Poly(A) polymerase (PAPOLA), Chlorocebus sabaeus

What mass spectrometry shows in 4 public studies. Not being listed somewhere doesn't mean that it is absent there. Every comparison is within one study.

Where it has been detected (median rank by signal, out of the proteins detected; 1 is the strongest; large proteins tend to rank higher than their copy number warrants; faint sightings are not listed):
- COS-7 cells  rank 1600 of 7900 (1 study)
- Vero E6 cells  rank 1600 of 6100 (1 study)
- Vero E6 cells (Chlorocebus sabaeus with Severe acute respiratory syndrome coronavirus 2)  rank 2600 of 4400 (3 studies, 1600 to 2800)